# TGGT1_227360, Ribosomal protein RPL3, Toxoplasma gondii

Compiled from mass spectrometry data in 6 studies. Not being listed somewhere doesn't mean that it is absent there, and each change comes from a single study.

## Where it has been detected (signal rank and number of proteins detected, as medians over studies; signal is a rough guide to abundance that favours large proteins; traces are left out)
tachyzoites [rank 67 of 4400 (3 studies, 55 to 130)]
cultured cells [rank 100 of 2600 (1 study)]

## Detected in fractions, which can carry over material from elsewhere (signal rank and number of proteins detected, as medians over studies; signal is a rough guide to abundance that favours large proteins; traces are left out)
tachyzoites, cytoskeleton [rank 110 of 980 (1 study)]

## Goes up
cultured human cells | Toxoplasma gondii infection vs uninfected | quantified only in infected (n=6)